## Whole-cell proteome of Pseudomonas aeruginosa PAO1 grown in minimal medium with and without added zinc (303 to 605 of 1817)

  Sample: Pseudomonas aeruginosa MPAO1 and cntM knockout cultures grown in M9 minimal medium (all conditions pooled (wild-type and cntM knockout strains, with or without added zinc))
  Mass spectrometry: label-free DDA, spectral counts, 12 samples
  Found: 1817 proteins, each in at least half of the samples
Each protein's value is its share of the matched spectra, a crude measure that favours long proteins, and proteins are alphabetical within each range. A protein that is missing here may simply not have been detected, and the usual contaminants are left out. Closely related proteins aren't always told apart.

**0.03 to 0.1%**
accB (Biotin carboxyl carrier protein of acetyl-CoA carboxylase); accD (Acetyl-coenzyme A carboxylase carboxyl transferase subunit beta); acpP1 (Acyl carrier protein 1); aer (Methyl-accepting chemotaxis protein Aer); aguA (Agmatine deiminase); algP (Transcriptional regulatory protein AlgP); anr (Transcriptional activator protein anr); aotJ (L-arginine-binding protein); arcC (Carbamate kinase); argB (Acetylglutamate kinase); argC (N-acetyl-gamma-glutamyl-phosphate reductase); argH (Argininosuccinate lyase); argJ (Arginine biosynthesis bifunctional protein ArgJ); argS (Arginine--tRNA ligase); arnA (Bifunctional polymyxin resistance protein ArnA); aruC (Succinylornithine transaminase/acetylornithine aminotransferase); atpB (ATP synthase subunit a); atpF (ATP synthase subunit b); atpH (ATP synthase subunit delta); bamE (Outer membrane protein assembly factor BamE); bfrB (Bacterioferritin BfrB); cheB1 (Protein-glutamate methylesterase/protein-glutamine glutaminase 1); clpP2 (ATP-dependent Clp protease proteolytic subunit 2); ctpM (Methyl-accepting chemotaxis protein CtpM); cycH (Cytochrome c-type biogenesis protein CycH); cysS (Cysteine--tRNA ligase).
dapA (4-hydroxy-tetrahydrodipicolinate synthase); dapB (4-hydroxy-tetrahydrodipicolinate reductase); dapD (2,3,4,5-tetrahydropyridine-2,6-dicarboxylate N-succinyltransferase); davT (5-aminovalerate aminotransferase DavT); der (GTPase Der); dnaA (Chromosomal replication initiator protein DnaA); dnaE (DNA polymerase III subunit alpha); fabA (3-hydroxydecanoyl-[acyl-carrier-protein] dehydratase); fabZ (3-hydroxyacyl-[acyl-carrier-protein] dehydratase FabZ); fbp (Fructose-1,6-bisphosphatase class 1); fleQ (Transcriptional regulator FleQ); fliD (B-type flagellar hook-associated protein 2); galU (UTP--glucose-1-phosphate uridylyltransferase); ggt (Glutathione hydrolase proenzyme); glmM (Phosphoglucosamine mutase); glmS (Glutamine--fructose-6-phosphate aminotransferase [isomerizing]); glmU (Bifunctional protein GlmU); glpK2 (Glycerol kinase 2); gltX (Glutamate--tRNA ligase); glyQ (Glycine--tRNA ligase alpha subunit); gnuT (Gluconate permease); gor (Glutathione reductase); gpmI (2,3-bisphosphoglycerate-independent phosphoglycerate mutase); greA (Transcription elongation factor GreA); hcp1 (Protein hcp1); hemB (Delta-aminolevulinic acid dehydratase).
hemL (Glutamate-1-semialdehyde 2,1-aminomutase); hemN (Oxygen-independent coproporphyrinogen III oxidase); hisA (1-(5-phosphoribosyl)-5-[(5-phosphoribosylamino)methylideneamino] imidazole-4-carboxamide isomerase); hisD (Histidinol dehydrogenase); hisS (Histidine--tRNA ligase); hisZ (ATP phosphoribosyltransferase regulatory subunit); hldE (Bifunctional protein HldE); hscA (Chaperone protein HscA homolog); hslU (ATP-dependent protease ATPase subunit HslU); hupA (DNA-binding protein HU-alpha); lepB (Signal peptidase I); leuB (3-isopropylmalate dehydrogenase); leuD (3-isopropylmalate dehydratase small subunit); lptH (Lipopolysaccharide export system protein LptH); lysA (Diaminopimelate decarboxylase); maeA (NAD-dependent malic enzyme); metZ (O-succinylhomoserine sulfhydrylase); mliC (Membrane-bound lysozyme inhibitor of C-type lysozyme); mnmA (tRNA-specific 2-thiouridylase MnmA); murA (UDP-N-acetylglucosamine 1-carboxyvinyltransferase); murC (UDP-N-acetylmuramate--L-alanine ligase); nosZ (Nitrous-oxide reductase); NP_248710.1 (hypothetical protein PA0020); NP_248757.1 (oligopeptidase A); NP_248885.1 (NAD(P) transhydrogenase subunit alpha); NP_248956.1 (glutarate-semialdehyde dehydrogenase DavD).
NP_248974.1 (sulfate-binding protein); NP_248993.1 (polyamine transporter PotG); NP_249008.1 (hypothetical protein PA0317); NP_249028.1 (phosphoenolpyruvate-protein phosphotransferase PtsP); NP_249064.1 (signal recognition particle receptor FtsY); NP_249112.1 (hypothetical protein PA0421); NP_249121.1 (5,10-methylenetetrahydrofolate reductase); NP_249150.1 (chaperone protein ClpB); NP_249197.1 (acyl-CoA dehydrogenase); NP_249228.1 (hypothetical protein PA0537); NP_249295.1 (ABC transporter); NP_249359.1 (tyrosine--tRNA ligase); NP_249470.1 (ATP-dependent protease); NP_249485.1 (aconitate hydratase); NP_249486.1 (methylcitrate synthase); NP_249524.1 (hypothetical protein PA0833); NP_249625.1 (GTP pyrophosphokinase); NP_249629.1 (hypothetical protein PA0938); NP_249653.1 (DNA-binding stress protein); NP_249732.1 (hypothetical protein PA1041); NP_249752.1 (hypothetical protein PA1061); NP_249760.1 (hypothetical protein PA1069); NP_249869.1 (PhoP/Q and low Mg2+ inducible outer membrane protein H1); NP_249984.1 (hypothetical protein PA1293); NP_250030.1 (amino acid ABC transporter ATP binding protein); NP_250063.1 (hypothetical protein PA1372).
NP_250155.1 (purine-binding chemotaxis protein); NP_250211.1 (transcriptional regulator); NP_250220.1 (NAD-dependent DNA ligase LigA); NP_250242.1 (ferredoxin); NP_250244.1 (cbb3-type cytochrome C oxidase subunit II); NP_250272.1 (succinate dehydrogenase subunit C); NP_250437.1 (hypothetical protein PA1746); NP_250439.1 (enoyl-CoA hydratase); NP_250441.1 (phospho-2-dehydro-3-deoxyheptonate aldolase); NP_250445.1 (transcriptional regulator CysB); NP_250458.1 (hypothetical protein PA1767); NP_250480.1 (hypothetical protein PA1789); NP_250484.1 (peptidyl-prolyl cis-trans isomerase B); NP_250492.1 (ATP-dependent Clp protease proteolytic subunit); NP_250521.1 (hypothetical protein PA1830); NP_250524.1 (oxidoreductase); NP_250631.1 (hypothetical protein PA1941); NP_250674.1 (NAD+ dependent aldehyde dehydrogenase ExaC); NP_251135.1 (glycine dehydrogenase); NP_251195.1 (tyrosine porin OpdT); NP_251306.1 (thioredoxin reductase); NP_251357.1 (hypothetical protein PA2667); NP_251399.1 (cysteine synthase A); NP_251422.1 (hypothetical protein PA2732); NP_251490.1 (hypothetical protein PA2800); NP_251530.1 (ATP-dependent RNA helicase).
NP_251557.1 (chemotaxis transducer); NP_251655.1 (3-oxoacyl-ACP synthase); NP_251658.1 (malonyl CoA-ACP transacylase); NP_251663.1 (peptidase); NP_251703.1 (3-ketoacyl-CoA thiolase); NP_251709.1 (ABC transporter ATP-binding protein); NP_251721.1 (hypothetical protein PA3031); NP_251769.1 (hypothetical protein PA3079); NP_251816.1 (heat-shock protein IbpA); NP_251831.1 (nucleotide sugar epimerase/dehydratase WbpM); NP_251840.1 (LPS biosynthesis protein WbpG); NP_251879.1 (sugar ABC transporter permease); NP_251956.1 (major cold shock protein CspA); NP_251990.1 (long-chain-fatty-acid--CoA ligase); NP_252003.1 (hypothetical protein PA3313); NP_252039.1 (chemotaxis protein); NP_252156.1 (ATP-dependent RNA helicase); NP_252208.1 (hypothetical protein PA3518); NP_252209.1 (hypothetical protein PA3519); NP_252292.1 (hypothetical protein PA3602); NP_252303.1 (hypothetical protein PA3613); NP_252304.1 (hypothetical protein PA3614); NP_252347.1 (methionine aminopeptidase); NP_252382.1 (outer membrane porin F); NP_252418.1 (hypothetical protein PA3729); NP_252490.1 (hypothetical protein PA3801).
NP_252492.1 (4-hydroxy-3-methylbut-2-en-1-yl diphosphate synthase (flavodoxin)); NP_252493.1 (hypothetical protein PA3804); NP_252511.1 (preprotein translocase subunit YajC); NP_252608.1 (hypothetical protein PA3919); NP_252613.1 (long-chain-fatty-acid--CoA ligase); NP_252614.1 (acyl-CoA thiolase); NP_252711.1 (aldehyde dehydrogenase); NP_252819.1 (sulfite/nitrite reductase); NP_252820.1 (iron-sulfur protein); NP_252888.1 (acyl-CoA dehydrogenase); NP_253005.1 (transcriptional regulator MvaT); NP_253042.1 (hypothetical protein PA4352); NP_253079.1 (3-ketoacyl-ACP reductase); NP_253116.1 (hypothetical protein PA4426); NP_253119.1 (cytochrome C1); NP_253120.1 (cytochrome b); NP_253121.1 (iron-sulfur protein); NP_253164.1 (hypothetical protein PA4474); NP_253186.1 (ABC transporter); NP_253210.1 (chemotaxis transducer); NP_253296.1 (hypothetical protein PA4606); NP_253322.1 (hypothetical protein PA4632); NP_253329.1 (hypothetical protein PA4639); NP_253362.1 (GTP-dependent nucleic acid-binding protein EngD); NP_253364.1 (TonB-dependent receptor); NP_253378.1 (hypothetical protein PA4689).
NP_253383.1 (acetolactate synthase small subunit); NP_253411.1 (suppressor protein DksA); NP_253414.1 (two-component response regulator CbrB); NP_253415.1 (poly(A) polymerase); NP_253529.1 (hypothetical protein PA4842); NP_253594.1 (short-chain dehydrogenase); NP_253628.1 (protease subunit HflC); NP_253646.1 (protein FimX); NP_253661.1 (hypothetical protein PA4974); NP_253712.1 (O-acetylhomoserine aminocarboxypropyltransferase); NP_253724.1 (hypothetical protein PA5037); NP_253840.1 (amino acid ABC transporter substrate-binding protein); NP_253848.1 (dTDP-D-glucose 4,6-dehydratase); NP_253850.1 (glucose-1-phosphate thymidylyltransferase); NP_253865.1 (hypothetical protein PA5178); NP_253888.1 (hypothetical protein PA5201); NP_253911.1 (aminopeptidase); NP_253919.1 (hypothetical protein PA5232); NP_253944.1 (hypothetical protein PA5257); NP_253945.1 (hypothetical protein PA5258); NP_253987.1 (cytochrome C5); NP_253999.1 (aldehyde dehydrogenase); NP_254019.1 (catabolite repression control protein); NP_254027.1 (hypothetical protein PA5340); NP_254128.1 (hypothetical protein PA5441); NP_254192.1 (TonB-dependent receptor).
NP_254249.1 (chromosome partitioning protein); nqrA (Na(+)-translocating NADH-quinone reductase subunit A); nqrF (Na(+)-translocating NADH-quinone reductase subunit F); nuoB (NADH-quinone oxidoreductase subunit B); nuoI (NADH-quinone oxidoreductase subunit I); obg (GTPase Obg); opgH (Glucans biosynthesis glucosyltransferase H); oprM (Outer membrane protein OprM); PA3286 (Beta-ketodecanoyl-[acyl-carrier-protein] synthase); PA3647 (Skp-like protein); pagL (Lipid A deacylase PagL); parC (DNA topoisomerase 4 subunit A); parE (DNA topoisomerase 4 subunit B); pgi (Glucose-6-phosphate isomerase); pgl (6-phosphogluconolactonase); pheA (Bifunctional chorismate mutase/prephenate dehydratase); pheS (Phenylalanine--tRNA ligase alpha subunit); pilM (Type IV pilus inner membrane component PilM); pilY1 (Type IV pilus biogenesis factor PilY1); polA (DNA polymerase I); ppa (Inorganic pyrophosphatase); ppk2 (GDP-polyphosphate phosphotransferase); ppnP (Pyrimidine/purine nucleoside phosphorylase); prfC (Peptide chain release factor 3); proA (Gamma-glutamyl phosphate reductase); pta (Phosphate acetyltransferase).
purC (Phosphoribosylaminoimidazole-succinocarboxamide synthase); purT (Formate-dependent phosphoribosylglycinamide formyltransferase); pyrB (Aspartate carbamoyltransferase catalytic subunit); pyrH (Uridylate kinase); rapA (RNA polymerase-associated protein RapA); rdgC (Recombination-associated protein RdgC); rhlB (ATP-dependent RNA helicase RhlB); ribB (3,4-dihydroxy-2-butanone 4-phosphate synthase); rluB (Ribosomal large subunit pseudouridine synthase B); rplL (Large ribosomal subunit protein bL12); rplW (Large ribosomal subunit protein uL23); rpmD (Large ribosomal subunit protein uL30); rpmE (Large ribosomal subunit protein bL31); rpmG (Large ribosomal subunit protein bL33); rpsK (Small ribosomal subunit protein uS11); rpsL (Small ribosomal subunit protein uS12); rpsN (Small ribosomal subunit protein uS14); rpsO (Small ribosomal subunit protein uS15); rpsP (Small ribosomal subunit protein bS16); rpsR (Small ribosomal subunit protein bS18); rpsT (Small ribosomal subunit protein bS20); secB (Protein-export protein SecB); secF (Protein translocase subunit SecF); secY (Protein translocase subunit SecY); serC (Phosphoserine aminotransferase); serS (Serine--tRNA ligase).
sodB (Superoxide dismutase [Fe]); spuC (Putrescine--pyruvate aminotransferase); spuE (Spermidine-binding periplasmic protein SpuE); ssb (Single-stranded DNA-binding protein); suhB (Nus factor SuhB); tal (Transaldolase); tlpQ (Methyl-accepting chemotaxis protein TlpQ); tpiA (Triosephosphate isomerase); tpx (Thiol peroxidase); trpB (Tryptophan synthase beta chain); trpE (Anthranilate synthase component 1); trpS (Tryptophan--tRNA ligase); tssC1 (Type VI secretion system sheath protein TssC1); ubiE (Ubiquinone/menaquinone biosynthesis C-methyltransferase UbiE); upp (Uracil phosphoribosyltransferase); xcpQ (Secretin XcpQ); YP_003933612.1 (peptide chain release factor 1); YP_008719768.1 (copper chaperone CopZ); zipA (Cell division protein ZipA).

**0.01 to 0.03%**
ackA (Acetate kinase); clpV1 (AAA+ ATPase ClpV1); hisC2 (Histidinol-phosphate aminotransferase 2); hisG (ATP phosphoribosyltransferase); msbA (ATP-dependent lipid A-core flippase); NP_249646.1 (hypothetical protein PA0955); NP_249818.1 (oxidoreductase); NP_250482.1 (hypothetical protein PA1791); NP_251505.1 (acyl-CoA dehydrogenase); NP_252225.1 (serine protease); NP_253151.1 (ABC transporter ATP-binding protein); NP_253259.1 (octaprenyl-diphosphate synthase); NP_253648.1 (hypothetical protein PA4961); NP_253932.1 (glutamine amidotransferase); NP_253975.1 (nitrogen regulatory protein P-II 2); NP_254114.1 (alcohol dehydrogenase); NP_254222.1 (hypothetical protein PA5535); PA1579 (Uncharacterized protein PA1579).
pilB (Type IV pilus assembly ATPase PilB); qor (Quinone oxidoreductase); rimO (Ribosomal protein uS12 methylthiotransferase RimO); rph (Ribonuclease PH); thiG (Thiazole synthase); trpA (Tryptophan synthase alpha chain).